**Proteome of splenic red pulp macrophages from mice on an iron-balanced diet (rows 1–494 of 7908)**

Red pulp macrophages in the spleen engulf aged red blood cells and recycle their iron back into circulation through the iron exporter ferroportin. These cells were isolated with anti-F4/80 magnetic beads from spleens of young female C57BL/6J mice fed an iron-balanced control diet for five weeks, pooling two mice per sample. They are the control group for a study of how the macrophages adapt to dietary iron deficiency.

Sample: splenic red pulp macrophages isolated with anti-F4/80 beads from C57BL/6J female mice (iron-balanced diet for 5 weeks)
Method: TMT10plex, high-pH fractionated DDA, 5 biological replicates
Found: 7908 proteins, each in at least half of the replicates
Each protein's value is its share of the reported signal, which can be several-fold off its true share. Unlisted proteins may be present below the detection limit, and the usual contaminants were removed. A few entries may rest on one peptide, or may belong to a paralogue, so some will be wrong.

| rank | symbol | accession | amount (ppm) |
| --- | --- | --- | --- |
| 1 | Tln1 | P26039 | 4400 |
| 2 | Flna | B7FAU9 | 4300 |
| 3 | Plec | Q9QXS1 | 3900 |
| 4 | Dync1h1 | Q9JHU4 | 3300 |
| 5 | Myh9 | Q8VDD5 | 3000 |
| 6 | Lcp1 | Q61233 | 2900 |
| 7 | Coro1a | O89053 | 2500 |
| 8 | Tkt | P40142 | 2500 |
| 9 | Eno1 | P17182 | 2300 |
| 10 | Hspa8 | P63017 | 2300 |
| 11 | Msn | P26041 | 2300 |
| 12 | Pkm | P52480 | 2300 |
| 13 | Hspa5 | P20029 | 2200 |
| 14 | Sptan1 | A3KGU5 | 2200 |
| 15 | Hnrnpu | Q8VEK3 | 2100 |
| 16 | Lmnb1 | P14733 | 2100 |
| 17 | Eef2 | P58252 | 2000 |
| 18 | Ncl | P09405 | 2000 |
| 19 | Macf1 | A0A0A0MQH5 | 1900 |
| 20 | Tpr | F6ZDS4 | 1900 |
| 21 | P4hb | P09103 | 1800 |
| 22 | Cltc | Q5SXR6 | 1800 |
| 23 | Anxa6 | F8WIT2 | 1700 |
| 24 | Smc1a | Q9CU62 | 1700 |
| 25 | Rnf213 | E9Q555 | 1700 |
| 26 | Numa1 | E9Q7G0 | 1700 |
| 27 | Cap1 | P40124 | 1700 |
| 28 | Hspa4 | Q3U2G2 | 1700 |
| 29 | Mdh2 | P08249 | 1600 |
| 30 | Hsp90ab1 | P11499 | 1600 |
| 31 | Ppia | P17742 | 1600 |
| 32 | Ptpn6 | P29351 | 1600 |
| 33 | Pdia4 | A0A0R4J0Z1 | 1600 |
| 34 | Pdia3 | F6Q404 | 1600 |
| 35 | Prpf8 | Q99PV0 | 1600 |
| 36 | Dock2 | Q8C3J5 | 1600 |
| 37 | Actr3 | Q3ULF7 | 1500 |
| 38 | Hsp90b1 | P08113 | 1500 |
| 39 | Ranbp2 | Q9ERU9 | 1500 |
| 40 | Wdfy4 | E9Q2M9 | 1500 |
| 41 | Snrnp200 | Q6P4T2 | 1500 |
| 42 | Prdx1 | P35700 | 1500 |
| 43 | Ptprc | P06800 | 1500 |
| 44 | Glud1 | P26443 | 1500 |
| 45 | Sptbn1 | Q62261 | 1500 |
| 46 | Smchd1 | Q6P5D8 | 1500 |
| 47 | C3 | P01027 | 1500 |
| 48 | Taldo1 | Q93092 | 1400 |
| 49 | Smc3 | Q1HL32 | 1400 |
| 50 | Iqgap1 | Q9JKF1 | 1400 |
| 51 | Atp5f1a | Q03265 | 1400 |
| 52 | Lta4h | P24527 | 1400 |
| 53 | Fasn | P19096 | 1400 |
| 54 | Ahnak | E9Q616 | 1400 |
| 55 | Vim | P20152 | 1400 |
| 56 | Eprs1 | Q8CGC7 | 1400 |
| 57 | Pgd | Q9DCD0 | 1300 |
| 58 | Uba1 | B9EHN0 | 1300 |
| 59 | Hsp90aa1 | P07901 | 1300 |
| 60 | Samhd1 | F6TVP2 | 1300 |
| 61 | Gpi | P06745 | 1300 |
| 62 | Eif3a | P23116 | 1300 |
| 63 | Capzb | P47757 | 1300 |
| 64 | Hspa9 | P38647 | 1300 |
| 65 | Arpc2 | Q9CVB6 | 1200 |
| 66 | Ftl1 | P29391 | 1200 |
| 67 | Stk10 | O55098 | 1200 |
| 68 | Ngp | O08692 | 1200 |
| 69 | Cfl1 | P18760 | 1200 |
| 70 | Epx | P49290 | 1200 |
| 71 | Mdh1 | P14152 | 1200 |
| 72 | Lrp1 | A0A0R4J0I9 | 1200 |
| 73 | Syne1 | Q6ZWR6 | 1200 |
| 74 | Vcp | Q01853 | 1200 |
| 75 | Myo1f | Q8CG29 | 1200 |
| 76 | Hmgb2 | P30681 | 1200 |
| 77 | Cct8 | P42932 | 1100 |
| 78 | Ldha | G5E8N5 | 1100 |
| 79 | Wdr1 | O88342 | 1100 |
| 80 | Hnrnpl | G5E924 | 1100 |
| 81 | Uggt1 | Q6P5E4 | 1100 |
| 82 | Itgb2 | P11835 | 1100 |
| 83 | Calr | B2MWM9 | 1100 |
| 84 | Copa | Q8CIE6 | 1100 |
| 85 | Eef1a1 | P10126 | 1100 |
| 86 | Aco2 | Q99KI0 | 1100 |
| 87 | Cct3 | P80318 | 1100 |
| 88 | Actr2 | P61161 | 1100 |
| 89 | Tcof1 | H3BL37 | 1000 |
| 90 | Hnrnpul2 | Q00PI9 | 1000 |
| 91 | Pfn1 | P62962 | 1000 |
| 92 | Snd1 | Q78PY7 | 1000 |
| 93 | Ubr4 | A2AN08 | 1000 |
| 94 | Tgm2 | P21981 | 1000 |
| 95 | Anxa1 | P10107 | 1000 |
| 96 | Hmgb1 | A0A0J9YUZ4 | 1000 |
| 97 | Pdia6 | Q3TML0 | 1000 |
| 98 | Acly | Q3V117 | 1000 |
| 99 | Arhgdia | Q99PT1 | 1000 |
| 100 | Pgk1 | P09411 | 990 |
| 101 | Alox15 | A2CF88 | 990 |
| 102 | Stat1 | A0A087WSP5 | 980 |
| 103 | Gvin1 | L7N451 | 980 |
| 104 | Hnrnpm | Q9D0E1 | 980 |
| 105 | Sdha | Q8K2B3 | 970 |
| 106 | Hadha | Q8BMS1 | 960 |
| 107 | Hnrnpa2b1 | O88569 | 960 |
| 108 | Immt | E9PVS5 | 950 |
| 109 | Hsd17b4 | P51660 | 950 |
| 110 | Arhgdib | A0A0N4SVH4 | 950 |
| 111 | Anxa5 | P48036 | 940 |
| 112 | Atp5f1b | P56480 | 940 |
| 113 | Il16 | O54824 | 940 |
| 114 | Anxa2 | P07356 | 930 |
| 115 | Ddx46 | Q569Z5 | 930 |
| 116 | Slk | O54988 | 930 |
| 117 | Rplp0 | P14869 | 920 |
| 118 | Dars1 | Q922B2 | 910 |
| 119 | Cand1 | Q6ZQ38 | 900 |
| 120 | Vcl | Q64727 | 900 |
| 121 | Itgam | Q3U1U4 | 900 |
| 122 | Eea1 | Q8BL66 | 900 |
| 123 | Lbr | Q3U9G9 | 900 |
| 124 | Hyou1 | Q9JKR6 | 880 |
| 125 | Diaph1 | E9PV41 | 880 |
| 126 | Dhx9 | A0A087WPL5 | 870 |
| 127 | Smc2 | Q8CG48 | 870 |
| 128 | Dhx15 | O35286 | 870 |
| 129 | Eif3c | Q8R1B4 | 870 |
| 130 | Smc4 | E9Q2X6 | 870 |
| 131 | Cad | B2RQC6 | 870 |
| 132 | Sf3b3 | Q921M3 | 860 |
| 133 | Nckap1l | Q8K1X4 | 860 |
| 134 | Canx | P35564 | 860 |
| 135 | Cct2 | P80314 | 840 |
| 136 | Etfa | Q99LC5 | 840 |
| 137 | Rrbp1 | A2AVJ7 | 840 |
| 138 | Prex1 | Q69ZK0 | 840 |
| 139 | Got2 | P05202 | 830 |
| 140 | Eef1g | Q4FZK2 | 830 |
| 141 | Ywhae | P62259 | 830 |
| 142 | Hnrnpa3 | Q8BG05 | 830 |
| 143 | Rad50 | P70388 | 820 |
| 144 | Psip1 | A2BI12 | 820 |
| 145 | Dock10 | Q8BZN6 | 820 |
| 146 | Hspd1 | P63038 | 810 |
| 147 | Cct5 | P80316 | 810 |
| 148 | Flnb | Q80X90 | 810 |
| 149 | Sf3b2 | Q3UJB0 | 810 |
| 150 | Pgm2 | Q7TSV4 | 800 |
| 151 | Pdcd6ip | Q9WU78 | 800 |
| 152 | Csrp1 | P97315 | 800 |
| 153 | Hcls1 | P49710 | 800 |
| 154 | Dnajc13 | G3X922 | 800 |
| 155 | Top2b | Q64511 | 800 |
| 156 | Vav1 | E9PXI0 | 800 |
| 157 | Npm1 | Q5SQB7 | 800 |
| 158 | Mrc1 | Q2HZ94 | 790 |
| 159 | Cpne1 | Q8C166 | 790 |
| 160 | Nup210 | Q9QY81 | 780 |
| 161 | Srsf1 | H7BX95 | 780 |
| 162 | Plcg2 | Q8CIH5 | 780 |
| 163 | Psma6 | Q9QUM9 | 770 |
| 164 | St13 | Q99L47 | 770 |
| 165 | Rpl6 | P47911 | 770 |
| 166 | Ahcy | P50247 | 770 |
| 167 | Ezr | P26040 | 770 |
| 168 | Clic1 | Q542F1 | 760 |
| 169 | Rpn1 | Q91YQ5 | 760 |
| 170 | Rock1 | P70335 | 760 |
| 171 | Cct4 | P80315 | 760 |
| 172 | Atp2a3 | B1ATS5 | 760 |
| 173 | Cct7 | P80313 | 750 |
| 174 | Arhgef1 | E9PUF7 | 750 |
| 175 | Inpp5d | Q9ES52 | 750 |
| 176 | Calm1 | P62204 | 750 |
| 177 | Rpl4 | Q564E8 | 750 |
| 178 | Hnrnpr | Q8VHM5 | 740 |
| 179 | Polr2a | A0A0R4J0V5 | 740 |
| 180 | Rab7a | P51150 | 740 |
| 181 | Idh1 | O88844 | 740 |
| 182 | Hsph1 | Q61699 | 740 |
| 183 | Ddb1 | Q3U1J4 | 740 |
| 184 | G6pdx | A3KG36 | 740 |
| 185 | Gpd2 | Q64521 | 740 |
| 186 | Hmha1 | G3X9Q3 | 730 |
| 187 | Rpl7 | P14148 | 730 |
| 188 | Eftud2 | G3UZ34 | 730 |
| 189 | Dock11 | A2AF47 | 730 |
| 190 | Dnmt1 | J3QNW0 | 730 |
| 191 | Dock8 | Q8C147 | 730 |
| 192 | Hnrnpul1 | Q8VDM6 | 730 |
| 193 | Psmd2 | Q3TKV1 | 730 |
| 194 | Mvp | E9Q3X0 | 730 |
| 195 | Hdlbp | Q3U4Z7 | 720 |
| 196 | Lmnb2 | P21619 | 720 |
| 197 | Psma4 | Q9R1P0 | 720 |
| 198 | Uso1 | Q9Z1Z0 | 720 |
| 199 | Mmp9 | P41245 | 720 |
| 200 | Rps3a | P97351 | 720 |
| 201 | Rigi | Q6Q899 | 710 |
| 202 | Iqgap2 | Q3UQ44 | 710 |
| 203 | Mthfd1 | Q922D8 | 710 |
| 204 | Psmc3 | O88685 | 700 |
| 205 | Hnrnpf | Q9Z2X1 | 700 |
| 206 | Flii | Q9JJ28 | 700 |
| 207 | Aars1 | Q8BGQ7 | 690 |
| 208 | Kif5b | Q61768 | 690 |
| 209 | Syncrip | A0A0R4J259 | 690 |
| 210 | Rars1 | Q9D0I9 | 690 |
| 211 | Thbs1 | Q80YQ1 | 690 |
| 212 | Rcc2 | Q8BK67 | 690 |
| 213 | Fyb1 | O35601 | 690 |
| 214 | Fmnl1 | Q9JL26 | 690 |
| 215 | Psma3 | O70435 | 680 |
| 216 | Actn1 | A1BN54 | 680 |
| 217 | Ganab | Q8BHN3 | 680 |
| 218 | Tcp1 | P11983 | 680 |
| 219 | Usp5 | P56399 | 680 |
| 220 | Hba | P01942 | 680 |
| 221 | Mcm6 | P97311 | 680 |
| 222 | Capn1 | O35350 | 670 |
| 223 | Gsn | P13020 | 670 |
| 224 | Mcm3 | P25206 | 670 |
| 225 | Atic | Q9CWJ9 | 670 |
| 226 | Gdi2 | Q61598 | 670 |
| 227 | Fermt3 | Q3TEE6 | 670 |
| 228 | Ndufs1 | Q91VD9 | 670 |
| 229 | Dbnl | Q62418 | 660 |
| 230 | Hk1 | G3UVV4 | 660 |
| 231 | Arpc1b | Q91Z25 | 660 |
| 232 | Cat | P24270 | 660 |
| 233 | Gimap4 | Q99JY3 | 660 |
| 234 | Itgad | E9PXZ7 | 660 |
| 235 | Akr1b1 | P45376 | 660 |
| 236 | Phb2 | O35129 | 660 |
| 237 | Hp1bp3 | Q3TEA8 | 650 |
| 238 | Huwe1 | A2AFQ0 | 650 |
| 239 | Copb2 | O55029 | 650 |
| 240 | Aldh2 | P47738 | 650 |
| 241 | Nono | Q99K48 | 650 |
| 242 | Dek | Q7TNV0 | 650 |
| 243 | Map4 | A0A0B4J1F2 | 650 |
| 244 | Sfpq | Q8VIJ6 | 650 |
| 245 | Pds5b | Q4VA53 | 650 |
| 246 | F13a1 | Q8BH61 | 640 |
| 247 | Clip1 | D3Z2Z1 | 640 |
| 248 | Gart | Q64737 | 640 |
| 249 | Rpl5 | P47962 | 640 |
| 250 | Xdh | Q00519 | 640 |
| 251 | Copb1 | Q9JIF7 | 630 |
| 252 | Cct6a | P80317 | 630 |
| 253 | Vars | Q790I0 | 630 |
| 254 | Ddx5 | Q61656 | 630 |
| 255 | Ppib | P24369 | 630 |
| 256 | Usp7 | F8VPX1 | 630 |
| 257 | Eno3 | P21550 | 620 |
| 258 | Aco1 | P28271 | 620 |
| 259 | Pygl | Q9ET01 | 620 |
| 260 | Ncf2 | O70145 | 620 |
| 261 | Pgm1 | Q9D0F9 | 620 |
| 262 | Sun2 | Q8BJS4 | 610 |
| 263 | Cybb | Q3U6G0 | 610 |
| 264 | Tpi1 | P17751 | 610 |
| 265 | Txnrd1 | Q9JMH6 | 610 |
| 266 | Ccar1 | Q8CH18 | 610 |
| 267 | Stip1 | Q60864 | 610 |
| 268 | Niban1 | Q3UW53 | 610 |
| 269 | Mtrex | Q9CZU3 | 610 |
| 270 | Serpinb6a | F8WIV2 | 610 |
| 271 | Ivd | Q9JHI5 | 610 |
| 272 | Rangap1 | P46061 | 600 |
| 273 | Rdx | P26043 | 600 |
| 274 | Mycbp2 | F6SMY7 | 600 |
| 275 | Pitrm1 | Q8K411 | 600 |
| 276 | Ddx1 | Q91VR5 | 600 |
| 277 | Esyt1 | Q3U7R1 | 600 |
| 278 | Hnrnpk | B2M1R6 | 600 |
| 279 | Anxa3 | O35639 | 600 |
| 280 | Psmd1 | Q3TXS7 | 600 |
| 281 | Nolc1 | E9Q5C9 | 600 |
| 282 | Srrt | Q99MR6 | 600 |
| 283 | Eif5b | Q05D44 | 600 |
| 284 | Cotl1 | Q544F6 | 600 |
| 285 | Psma7 | Q542H2 | 600 |
| 286 | Rps2 | P25444 | 600 |
| 287 | Naa15 | G3X8Y3 | 600 |
| 288 | Septin9 | Q80UG5 | 590 |
| 289 | Tpm3 | E9Q7Q3 | 590 |
| 290 | Parp14 | Q2EMV9 | 590 |
| 291 | Nup93 | Q8BJ71 | 590 |
| 292 | Ide | F6RPJ9 | 590 |
| 293 | Rps15a | P62245 | 590 |
| 294 | Usp9x | G3UY52 | 590 |
| 295 | Lyn | P25911 | 590 |
| 296 | Itsn2 | E9QNG1 | 580 |
| 297 | Pfkp | Q8C605 | 580 |
| 298 | Chd4 | E9QAS4 | 580 |
| 299 | Gars1 | Q9CZD3 | 580 |
| 300 | Dctn1 | E9Q3M3 | 580 |
| 301 | Pygb | Q8CI94 | 580 |
| 302 | Ddx21 | Q9JIK5 | 570 |
| 303 | Kars | Q3TIV6 | 570 |
| 304 | Ogdh | Q60597 | 570 |
| 305 | Hnrnpd | G5E8G0 | 570 |
| 306 | Nherf1 | P70441 | 570 |
| 307 | Trrap | E9PZA7 | 570 |
| 308 | Fnbp1 | A2AQ43 | 570 |
| 309 | Fh | P97807 | 570 |
| 310 | Myo9b | E9PZW8 | 570 |
| 311 | Evl | P70429 | 570 |
| 312 | Upf1 | Q9EPU0 | 570 |
| 313 | Rock2 | F8VPK5 | 570 |
| 314 | Ephx1 | E9PWK1 | 560 |
| 315 | Anp32a | O35381 | 560 |
| 316 | Sh3kbp1 | B0R0Y8 | 560 |
| 317 | Lrpprc | Q6PB66 | 560 |
| 318 | Sec31a | Q3UPL0 | 560 |
| 319 | Phb1 | P67778 | 560 |
| 320 | Prkar1a | Q9DBC7 | 560 |
| 321 | Csde1 | Q3U1S6 | 550 |
| 322 | Vps13c | Q8BX70 | 550 |
| 323 | Hk3 | Q3TRM8 | 550 |
| 324 | Sucla2 | Q9Z2I9 | 550 |
| 325 | Hnrnpc | Q9Z204 | 550 |
| 326 | Gcn1 | E9PVA8 | 550 |
| 327 | Yars | A2A7S7 | 550 |
| 328 | Rps9 | Q6ZWN5 | 550 |
| 329 | Parp1 | Q921K2 | 550 |
| 330 | Rpl3 | P27659 | 550 |
| 331 | Pyhin1 | Q8BV49 | 550 |
| 332 | Cnot1 | Q6ZQ08 | 540 |
| 333 | Dpp3 | Q99KK7 | 540 |
| 334 | Polr2b | Q8CFI7 | 540 |
| 335 | Fth1 | P09528 | 540 |
| 336 | Gsr | P47791 | 540 |
| 337 | Man2a1 | P27046 | 540 |
| 338 | Tpp2 | Q64514 | 540 |
| 339 | Elmo1 | Q8BPU7 | 540 |
| 340 | Ywhaz | P63101 | 540 |
| 341 | Sltm | Q8CH25 | 540 |
| 342 | Npepps | Q11011 | 540 |
| 343 | Glg1 | F8WHM5 | 530 |
| 344 | Aldoa | A6ZI44 | 530 |
| 345 | Nsf | P46460 | 530 |
| 346 | Rps4x | P62702 | 530 |
| 347 | Trap1 | Q9CQN1 | 530 |
| 348 | Zfp638 | A0A0N4SV80 | 530 |
| 349 | Ppp2r1a | Q76MZ3 | 530 |
| 350 | Supt5h | O55201 | 530 |
| 351 | Nup205 | A0A0J9YUD5 | 530 |
| 352 | Gda | Q548F2 | 530 |
| 353 | Vwa5a | Q99KC8 | 530 |
| 354 | Rpa1 | Q8VEE4 | 530 |
| 355 | Man2b1 | O09159 | 530 |
| 356 | Idh2 | P54071 | 530 |
| 357 | Csk | P41241 | 530 |
| 358 | Ugp2 | Q91ZJ5 | 530 |
| 359 | Ctsd | P18242 | 520 |
| 360 | Coro7 | Q9D2V7 | 520 |
| 361 | Pa2g4 | P50580 | 520 |
| 362 | Ddost | O54734 | 520 |
| 363 | Slc25a12 | Q8BH59 | 520 |
| 364 | Iars2 | Q8BIJ6 | 520 |
| 365 | Arpc4 | P59999 | 520 |
| 366 | Psmd6 | Q99JI4 | 520 |
| 367 | Ptk2b | E9Q2A6 | 520 |
| 368 | Nop56 | Q9D6Z1 | 520 |
| 369 | Tars1 | Q9D0R2 | 520 |
| 370 | Atp2a2 | J3KMM5 | 520 |
| 371 | Tcerg1 | Q8CGF7 | 520 |
| 372 | Pcca | Q3UGC8 | 520 |
| 373 | Ifi47 | Q61635 | 510 |
| 374 | Coro1b | A2RS22 | 510 |
| 375 | Hexb | P20060 | 510 |
| 376 | Prkcd | P28867 | 510 |
| 377 | Acadvl | P50544 | 510 |
| 378 | Msh2 | P43247 | 510 |
| 379 | Gmps | B2RRH9 | 510 |
| 380 | Samd9l | E9PX59 | 500 |
| 381 | Rpl24 | Q8BP67 | 500 |
| 382 | Khsrp | Q3U0V1 | 500 |
| 383 | Vcam1 | P29533 | 500 |
| 384 | Vwf | E9QPU1 | 500 |
| 385 | Mcm5 | P49718 | 500 |
| 386 | Iars1 | Q8BU30 | 500 |
| 387 | Arap1 | Q4LDD4 | 500 |
| 388 | Farsb | Q9WUA2 | 500 |
| 389 | Asl | Q91YI0 | 500 |
| 390 | Stat3 | P42227 | 500 |
| 391 | Mical1 | Q8VDP3 | 500 |
| 392 | Opa1 | P58281 | 500 |
| 393 | Ccar2 | Q8VDP4 | 500 |
| 394 | Etfb | Q9DCW4 | 500 |
| 395 | Cdc37 | Q61081 | 500 |
| 396 | Got1 | P05201 | 500 |
| 397 | Actn4 | P57780 | 500 |
| 398 | Uba6 | D3Z061 | 490 |
| 399 | Anxa11 | P97384 | 490 |
| 400 | Slc25a3 | G5E902 | 490 |
| 401 | Rps16 | A4FUS1 | 490 |
| 402 | Ddx23 | D3Z0M9 | 490 |
| 403 | Trappc8 | E9PWG2 | 490 |
| 404 | U2af2 | P26369 | 490 |
| 405 | Rps3 | P62908 | 490 |
| 406 | Birc6 | O88738 | 490 |
| 407 | Ruvbl1 | P60122 | 490 |
| 408 | Eif4g1 | E9PVC5 | 490 |
| 409 | Eif3g | Q544H0 | 490 |
| 410 | Lap3 | Q9CPY7 | 490 |
| 411 | Arhgef6 | F6WMJ3 | 490 |
| 412 | Pik3r1 | P26450 | 490 |
| 413 | Safb | D3YXK2 | 490 |
| 414 | Cyrib | Q921M7 | 480 |
| 415 | Rasa3 | Q60790 | 480 |
| 416 | Por | P37040 | 480 |
| 417 | Atp6v1b2 | P62814 | 480 |
| 418 | QNG1 | G3X8U3 | 480 |
| 419 | Fkbp4 | P30416 | 480 |
| 420 | Stat6 | P52633 | 480 |
| 421 | Xpo1 | Q6P5F9 | 480 |
| 422 | Mcm4 | P49717 | 480 |
| 423 | Lsp1 | A2A6J7 | 480 |
| 424 | Rpl13a | P19253 | 480 |
| 425 | Baz1b | Q9Z277 | 480 |
| 426 | Fubp1 | A0A0G2JGW9 | 480 |
| 427 | Golgb1 | E9PVZ8 | 470 |
| 428 | Slc25a4 | P48962 | 470 |
| 429 | Tmpo | Q61029 | 470 |
| 430 | Ran | P62827 | 470 |
| 431 | Thoc2 | B1AZI6 | 470 |
| 432 | Gbp7 | Q91Z40 | 470 |
| 433 | Rnh1 | Q91VI7 | 470 |
| 434 | Smarca5 | Q91ZW3 | 470 |
| 435 | Kpnb1 | P70168 | 470 |
| 436 | Uqcrc2 | Q9DB77 | 470 |
| 437 | Rpl7a | P12970 | 470 |
| 438 | Vasp | P70460 | 470 |
| 439 | Aldh9a1 | Q9JLJ2 | 470 |
| 440 | Snx5 | Q9D8U8 | 470 |
| 441 | Eif2s3x | Q3TML6 | 470 |
| 442 | Myof | E9Q390 | 470 |
| 443 | Lonp1 | Q8CGK3 | 470 |
| 444 | Ap1g1 | P22892 | 470 |
| 445 | Hars1 | Q61035 | 470 |
| 446 | Pafah1b1 | P63005 | 470 |
| 447 | Syk | P48025 | 470 |
| 448 | Nans | Q99J77 | 470 |
| 449 | Hp | Q3UBS3 | 460 |
| 450 | Itgal | D3Z627 | 460 |
| 451 | Rab8b | P61028 | 460 |
| 452 | Pzp | Q61838 | 460 |
| 453 | Ncf1 | F8WH69 | 460 |
| 454 | Lmna | P48678 | 460 |
| 455 | Vps35 | Q3TRJ1 | 460 |
| 456 | Psmd11 | Q5BKQ9 | 450 |
| 457 | Prep | Q543B9 | 450 |
| 458 | Trip12 | G5E870 | 450 |
| 459 | Acad9 | Q8JZN5 | 450 |
| 460 | Slc25a5 | P51881 | 450 |
| 461 | A0A140T8M7 | A0A140T8M7 | 450 |
| 462 | Actl6a | Q505L1 | 450 |
| 463 | Dld | O08749 | 450 |
| 464 | Psmc1 | P62192 | 450 |
| 465 | Ncf4 | P97369 | 450 |
| 466 | Arcn1 | Q5XJY5 | 450 |
| 467 | Mars1 | Q68FL6 | 450 |
| 468 | Xpo7 | E9PUW7 | 450 |
| 469 | Cpsf6 | H3BJ30 | 450 |
| 470 | Cndp2 | Q9D1A2 | 450 |
| 471 | Lars1 | Q8BMJ2 | 450 |
| 472 | Arpc5 | Q9CPW4 | 450 |
| 473 | Atp5c1 | A2AKU9 | 450 |
| 474 | Myo1g | Q5SUA5 | 450 |
| 475 | Pitpna | P53810 | 450 |
| 476 | Usp24 | B1AY13 | 440 |
| 477 | Ahsa1 | Q8BK64 | 440 |
| 478 | Ppid | Q9CR16 | 440 |
| 479 | Usp39 | Q3TIX9 | 440 |
| 480 | Thrap3 | Q569Z6 | 440 |
| 481 | Lasp1 | A2A6H1 | 440 |
| 482 | Srsf2 | Q62093 | 440 |
| 483 | Ap2m1 | P84091 | 440 |
| 484 | Nsfl1c | A2AT02 | 440 |
| 485 | Rap1gds1 | E9Q912 | 440 |
| 486 | Aldh4a1 | Q8CHT0 | 440 |
| 487 | Ankfy1 | Q810B6 | 440 |
| 488 | Ddx17 | Q3U741 | 440 |
| 489 | Hspa4l | P48722 | 440 |
| 490 | Adk | P55264 | 440 |
| 491 | Zc3hav1 | D3Z5I1 | 440 |
| 492 | Acin1 | Q9JIX8 | 430 |
| 493 | Psmd3 | P14685 | 430 |
| 494 | Rtcb | Q99LF4 | 430 |

The highest-ranked proteins are dominated by large cytoskeletal scaffolds such as talin-1, filamin A, plectin and dynein heavy chain, together with glycolytic enzymes and chaperones. Summed reporter intensities tend to favour large proteins with many peptides, so these ranks may overstate them. Hematopoietic markers including CD45 (Ptprc), coronin-1A, L-plastin, SHP-1 (Ptpn6) and DOCK2 rank high, as do complement C3 and cathepsin S, which fits a bead-isolated immune cell population.